Vwa5a von Willebrand factor A domain-containing protein 5A, Mus musculus (entries 1 to 240 of 481)

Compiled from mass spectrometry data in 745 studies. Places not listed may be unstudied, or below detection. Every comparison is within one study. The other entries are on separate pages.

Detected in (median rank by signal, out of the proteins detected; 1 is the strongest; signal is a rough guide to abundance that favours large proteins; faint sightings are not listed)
- peritoneal mast cells; no. 13 of 4700 (1 study)
- intestinal smooth muscle; no. 16 of 960 (1 study)
- mast cells; no. 70 of 6600 (1 study)
- intestinal villus; no. 28 of 1000 (1 study)
- intestinal crypt (Paneth cell-enriched); no. 35 of 1000 (1 study)
- nucleus pulposus; no. 86 of 4300 (1 study)
- peripheral nerve; no. 81 of 2900 (1 study)
- cortical thymic epithelial cells; no. 84 of 2900 (1 study)
- lens fiber cells; no. 83 of 2300 (1 study)
- liver sinusoidal endothelial cells; no. 200 of 6500 (1 study)
- preosteoclasts; no. 200 of 5600 (1 study)
- macrophages; no. 200 of 5500 (2 studies, 130 to 270)
- dorsal root ganglion; no. 250 of 7900 (3 studies, 130 to 350)
- sciatic nerve; no. 220 of 5500 (6 studies, 67 to 600)
- liver endothelial cells; no. 190 of 4100 (1 study)
- glomeruli; no. 320 of 9700 (1 study)
- skin fibroblasts; no. 250 of 5400 (1 study)
- peritoneal exudate cells; no. 260 of 4700 (1 study)
- bone marrow-derived macrophages; no. 240 of 3600 (13 studies, middle half 140 to 310)
- Hoxb8-derived macrophages; no. 290 of 5100 (2 studies, 270 to 310)
- lung fibroblasts; no. 350 of 7100 (1 study)
- alveolar macrophages; no. 260 of 4000 (1 study)
- gonadal white adipocytes; no. 370 of 7600 (1 study)
- dorsal root ganglion macrophages; no. 190 of 1900 (1 study)
- spinal cord macrophages; no. 410 of 8400 (1 study)
- AML cells; no. 390 of 5600 (1 study)
- lens; no. 290 of 3100 (2 studies, 200 to 380)
- bone marrow inflammatory monocytes; no. 430 of 6700 (1 study)
- N9 microglia; no. 420 of 6300 (1 study)
- podocytes; no. 420 of 5500 (2 studies, 350 to 490)
- cultured microglia; no. 500 of 7000 (1 study)
- cortical astrocytes; no. 370 of 3900 (2 studies, 230 to 500)
- bone marrow monocytes; no. 390 of 4100 (1 study)
- glomerular endothelial cells; no. 390 of 4000 (1 study)
- forebrain; no. 530 of 7600 (1 study)
- paw skin; no. 510 of 6900 (2 studies, 460 to 560)
- microglia; no. 490 of 5600 (10 studies, middle half 340 to 560)
- kidney glomerulus; no. 610 of 8800 (1 study)
- RAW264.7 cells (Mus musculus with Streptococcus suis); no. 350 of 2800 (1 study)
- mammary xenograft tumor (Homo sapiens with Mus musculus); no. 590 of 8100 (1 study)
- peritoneal macrophages; no. 540 of 6800 (1 study)
- cecal submucosal edema; no. 300 of 2100 (1 study)
- thoracic aorta; no. 600 of 7900 (1 study)
- thymus; no. 610 of 7800 (3 studies, 530 to 1600)
- ML-1 cells; no. 580 of 7000 (1 study)
- osteoclasts; no. 420 of 3400 (1 study)
- pericytes; no. 510 of 5000 (1 study)
- hepatocellular carcinoma tumor; no. 240 of 1100 (1 study)
- calvarial osteoblasts; no. 520 of 4800 (1 study)
- IMG microglial cells; no. 660 of 7700 (2 studies, 540 to 790)
- CLU177 cells; no. 490 of 4100 (1 study)
- subcutaneous white adipose tissue; no. 600 of 6100 (3 studies, 250 to 770)
- RAW264.7 cells; no. 480 of 3800 (6 studies, 210 to 800)
- epididymal white adipose tissue; no. 540 of 4800 (5 studies, 500 to 700)
- bone marrow-derived dendritic cells (Mus musculus with Murine coronavirus); no. 400 of 2600 (1 study)
- colon (Mus musculus with Citrobacter rodentium); no. 590 of 4700 (1 study)
- muscle; no. 510 of 3500 (2 studies, 440 to 580)
- lung; no. 620 of 5000 (21 studies, middle half 320 to 780)
- cortical GFP-negative cells; no. 560 of 3900 (2 studies, 380 to 740)
- bone marrow-derived macrophages (Mus musculus with Mycobacterium avium); no. 410 of 2100 (1 study)
- mesangial cells; no. 530 of 3500 (1 study)
- right atrium; no. 670 of 5500 (2 studies, 620 to 730)
- left atrium; no. 660 of 5300 (2 studies, 620 to 700)
- ear dermis; no. 420 of 2000 (1 study)
- granulosa cells; no. 550 of 3200 (1 study)
- bEnd.3 cells; no. 710 of 5300 (2 studies, 560 to 870)
- preMegE bone marrow progenitors; no. 640 of 4200 (1 study)
- aorta; no. 600 of 3600 (5 studies, 520 to 1200)
- J774A.1 cells; no. 780 of 5900 (1 study)
- distal colon; no. 780 of 6000 (1 study)
- cecum; no. 660 of 4200 (1 study)
- spleen; no. 810 of 6300 (12 studies, middle half 700 to 1100)
- proximal colon; no. 790 of 5900 (1 study)
- immortalized macrophages; no. 610 of 3400 (2 studies, 300 to 920)
- forepaw; no. 610 of 3500 (1 study)
- bone marrow-derived dendritic cells; no. 560 of 2900 (2 studies, 430 to 690)
- flexor digitorum brevis muscle; no. 430 of 1700 (1 study)
- bronchoalveolar lavage fluid; no. 460 of 1900 (2 studies, 300 to 620)
- iKras PDAC cells; no. 760 of 5100 (1 study)
- submandibular gland; no. 660 of 3900 (1 study)
- aortic root; no. 530 of 2400 (1 study)
- alveolar type 2 cells; no. 660 of 3700 (1 study)
- PMJ2-R cells; no. 210 of 370 (1 study)
- reprogrammed hepatocytes; no. 680 of 3800 (1 study)
- LLC cells; no. 810 of 5500 (1 study)
- tenocytes; no. 870 of 6200 (1 study)
- diaphragm; no. 870 of 6100 (1 study)
- synovial fluid; no. 490 of 2000 (1 study)
- ileum (Mus musculus with Schistosoma mansoni); no. 360 of 1100 (1 study)
- subcutaneous adipose tissue; no. 890 of 6200 (2 studies, 740 to 1000)
- ovary; no. 950 of 6900 (2 studies, 520 to 1400)
- gonadal adipose tissue; no. 920 of 6400 (1 study)
- brain endothelial cells; no. 700 of 3700 (6 studies, 500 to 890)
- NCU10K cells; no. 700 of 3600 (1 study)
- astrocytes; no. 960 of 6800 (2 studies, 190 to 1700)
- thalamus; no. 1100 of 8800 (1 study)
- jejunum; no. 880 of 5400 (3 studies, 790 to 1000)
- back skin dermis; no. 520 of 1900 (1 study)
- hepatoma cells; no. 1100 of 8600 (1 study)
- lymph node fibroblastic reticular cells; no. 640 of 2800 (1 study)
- trachea; no. 430 of 1300 (1 study)
- colon; no. 700 of 3300 (12 studies, middle half 540 to 750)
- sublingual gland; no. 760 of 3900 (1 study)
- cortical cultures; no. 800 of 4200 (1 study)
- lymph node T cells; no. 1000 of 7000 (1 study)
- pancreas; no. 870 of 4800 (4 studies, 420 to 1200)
- rectus femoris muscle; no. 650 of 2700 (1 study)
- lung tumor; no. 890 of 5000 (2 studies, 560 to 1200)
- soleus muscle; no. 820 of 4200 (7 studies, 580 to 1600)
- lineage-negative bone marrow cells; no. 800 of 4000 (1 study)
- cardiomyocytes; no. 800 of 3900 (2 studies, 710 to 880)
- stomach; no. 1100 of 7700 (3 studies, 860 to 1200)
- seminal vesicle; no. 300 of 560 (1 study)
- BV-2 cells; no. 1000 of 6000 (5 studies, 440 to 2000)
- fibroblasts; no. 1000 of 6400 (2 studies, 420 to 1700)
- ileum; no. 810 of 3800 (2 studies, 760 to 860)
- blood progenitor cells; no. 1200 of 8300 (1 study)
- skin; no. 680 of 2600 (4 studies, 340 to 1100)
- middle cerebral artery; no. 440 of 1100 (1 study)
- hippocampal slice culture; no. 560 of 1800 (1 study)
- preCFU-E bone marrow progenitors; no. 880 of 4400 (1 study)
- C2C12 cells; no. 1000 of 6100 (2 studies, 540 to 1500)
- TtT/GF cells; no. 590 of 2000 (1 study)
- colon epithelium (Mus musculus with Citrobacter rodentium); no. 1100 of 6300 (1 study)
- glomerulus; no. 880 of 4200 (5 studies, 700 to 1300)
- large intestine; no. 1200 of 7300 (1 study)
- cornea (Mus musculus with Homo sapiens); no. 400 of 830 (1 study)
- kidney (Mus musculus with Mouse kidney parvovirus); no. 630 of 2100 (1 study)
- spinal cord neural stem cells; no. 1000 of 5400 (1 study)
- cortico-hippocampal neurons; no. 850 of 3800 (1 study)
- MH22a cells; no. 1100 of 6300 (1 study)
- muscle stem cells; no. 1100 of 5900 (2 studies)
- adipose tissue; no. 1100 of 6500 (1 study)
- immortalized bone marrow-derived macrophages; no. 940 of 4400 (5 studies, 700 to 1600)
- type II pneumocytes; no. 570 of 1600 (1 study)
- T cells; no. 1100 of 6100 (3 studies, 1000 to 1900)
- visceral adipose tissue; no. 1100 of 6300 (2 studies, 710 to 1600)
- pancreatic islets; no. 1100 of 5900 (5 studies, 410 to 1200)
- intestinal epithelial cells; no. 1200 of 7300 (1 study)
- periodontal ligament; no. 320 of 500 (1 study)
- cornea; no. 460 of 1000 (2 studies, 360 to 560)
- C2C12 myotubes; no. 890 of 3700 (4 studies, 370 to 1200)
- B16 cells; no. 1100 of 5600 (1 study)
- cardiac outflow tract; no. 1200 of 6200 (1 study)
- aortic arch; no. 670 of 1900 (2 studies, 190 to 1100)
- colonic mucus; no. 590 of 1500 (1 study)
- spinal cord; no. 870 of 3300 (5 studies, 720 to 1400)
- natural killer cells; no. 1000 of 4600 (2 studies, 850 to 1200)
- spinal cord stem cell cultures; no. 1100 of 4900 (1 study)
- primary myoblasts; no. 1200 of 6000 (1 study)
- small mesenteric artery; no. 500 of 1100 (1 study)
- right ventricle; no. 1100 of 4800 (4 studies, 880 to 1400)
- abscess interface (Mus musculus with Staphylococcus aureus); no. 730 of 2200 (1 study)
- kidney; no. 1100 of 5100 (26 studies, middle half 730 to 1300)
- back skin; no. 940 of 3600 (1 study)
- cortical cultures (Mus musculus with Human alphaherpesvirus 1); no. 1000 of 4100 (1 study)
- left ventricle; no. 1100 of 4700 (6 studies, 950 to 1400)
- brown adipose tissue; no. 1100 of 4500 (10 studies, middle half 780 to 1200)
- lung neutrophils; no. 1000 of 4000 (2 studies, 670 to 1400)
- tear fluid; no. 600 of 1300 (2 studies, 460 to 740)
- heart; no. 1000 of 3700 (32 studies, middle half 900 to 1200)
- liver; no. 1100 of 4800 (88 studies, middle half 910 to 1400)
- kidney cortex; no. 700 of 1800 (1 study)
- kidney abscess (Mus musculus with Staphylococcus aureus); no. 770 of 2100 (1 study)
- CD4+ T cells; no. 1400 of 7100 (7 studies, 700 to 2100)
- embryonic fibroblasts; no. 1200 of 5000 (25 studies, middle half 980 to 2200)
- γδT17 cells; no. 1300 of 6100 (1 study)
- B16-F10 cells; no. 1500 of 7400 (1 study)
- GT1-7 cells; no. 1000 of 3700 (1 study)
- NIH-3T3 cells; no. 1200 of 4900 (7 studies, 140 to 2400)
- intestine; no. 1300 of 6000 (4 studies, 480 to 1800)
- tendon; no. 950 of 3000 (2 studies, 920 to 970)
- pancreatic ductal adenocarcinoma xenograft (Homo sapiens with Mus musculus); no. 930 of 2800 (1 study)
- splenic red pulp macrophages; no. 1400 of 6400 (1 study)
- skeletal muscle; no. 1000 of 3300 (15 studies, middle half 800 to 1200)
- gastric epithelial cells; no. 1200 of 4400 (1 study)
- Paneth cells (Mus musculus with Salmonella enterica); no. 1200 of 4600 (1 study)
- hematopoietic stem cells; no. 710 of 1500 (3 studies, 490 to 1000)
- corpus callosum; no. 1300 of 5100 (2 studies, 1200 to 1400)
- Hepa 1-6 cells; no. 1600 of 7800 (1 study)
- neuroblastoma tumor; no. 1700 of 8200 (2 studies, 1500 to 1800)
- circle of Willis; no. 1200 of 4000 (1 study)
- blood plasma; no. 780 of 1700 (2 studies, 620 to 930)
- colon epithelial cells; no. 1300 of 4700 (5 studies, 740 to 2600)
- Paneth cells; no. 1300 of 4600 (1 study)
- pulmonary artery smooth muscle cells; no. 880 of 2200 (1 study)
- hippocampal neurons; no. 1600 of 7300 (2 studies, 1100 to 2100)
- blood myeloid cells; no. 1500 of 6000 (1 study)
- induced regulatory T cells; no. 1200 of 3800 (1 study)
- heart left ventricle; no. 1000 of 2900 (7 studies, 440 to 1200)
- triceps brachii muscle; no. 850 of 2000 (1 study)
- 3T3-L1 adipocytes; no. 1100 of 3000 (1 study)
- Ba/F3 cells; no. 1400 of 4900 (3 studies)
- primary hepatocytes; no. 1400 of 4900 (2 studies, 1100 to 1600)
- nucleus accumbens; no. 1500 of 5400 (1 study)
- heart infarct border zone; no. 1100 of 2900 (1 study)
- Th17 cells; no. 1400 of 4600 (2 studies, 1200 to 1500)
- blood basophils; no. 1200 of 3700 (1 study)
- saliva; no. 1100 of 2700 (1 study)
- muscle-tendon junction; no. 1200 of 3400 (1 study)
- small intestine; no. 1600 of 6000 (2 studies, 1300 to 1900)
- MutuDC cells; no. 1600 of 6400 (1 study)
- gastrocnemius muscle; no. 1200 of 3400 (5 studies, 930 to 1700)
- extensor digitorum longus muscle; no. 1200 of 3400 (2 studies, 520 to 1900)
- hypothalamus; no. 1600 of 6200 (6 studies, 1000 to 1900)
- CD8+ T cells; no. 1700 of 6600 (13 studies, middle half 1300 to 2400)
- bone marrow; no. 1400 of 4400 (4 studies, 1100 to 1500)
- fetal liver HSPCs; no. 1300 of 3800 (1 study)
- BMA3.1A7 cells; no. 1600 of 5500 (1 study)
- liver-recruited macrophages; no. 1500 of 4600 (1 study)
- bone marrow pro/pre-B cells; no. 1400 of 4200 (1 study)
- superior mesenteric artery; no. 1100 of 2400 (1 study)
- hepatocytes; no. 1600 of 5300 (4 studies, 750 to 2400)
- monocytic MDSCs; no. 960 of 1900 (1 study)
- testis; no. 1700 of 5500 (8 studies, middle half 1600 to 2300)
- brainstem; no. 1600 of 5000 (2 studies, 1400 to 1800)
- T-cell blasts; no. 1500 of 4100 (1 study)
- small intestine epithelium; no. 1500 of 4200 (2 studies, 1300 to 1700)
- cerebral cortex; no. 1900 of 6500 (10 studies, middle half 1100 to 2800)
- embryo head; no. 2000 of 7400 (1 study)
- cochlea; no. 840 of 1300 (1 study)
- prostate; no. 1300 of 3100 (2 studies)
- intestinal crypts; no. 1400 of 3800 (2 studies, 1400 to 1500)
- reticulocytes; no. 1100 of 2000 (1 study)
- C2C12 myoblasts; no. 990 of 1700 (1 study)
- marginal zone B cells; no. 1700 of 4900 (1 study)
- splenic marginal zone B cells; no. 1700 of 4900 (1 study)
- neural retina; no. 1900 of 6200 (2 studies, 1500 to 2300)
- spleen T cells; no. 1400 of 3300 (1 study)
- quadriceps muscle; no. 1400 of 3100 (3 studies, 750 to 1600)
- sperm; no. 1700 of 4600 (2 studies, 1500 to 1800)
- naive CD8+ T cells; no. 1700 of 4700 (2 studies)
- cortex; no. 1800 of 5400 (2 studies, 1000 to 2600)
- activated splenocytes; no. 1800 of 5000 (1 study)
- spermatogonia; no. 1900 of 5900 (2 studies, 1900 to 2000)
- dentate gyrus; no. 1700 of 4700 (1 study)
- tibialis anterior muscle; no. 1200 of 2400 (2 studies)
- brain; no. 1900 of 5500 (38 studies, middle half 1500 to 2400)
- activated CD4+ T cells; no. 1700 of 4400 (1 study)
- cerebellum; no. 2000 of 6000 (7 studies, 940 to 3600)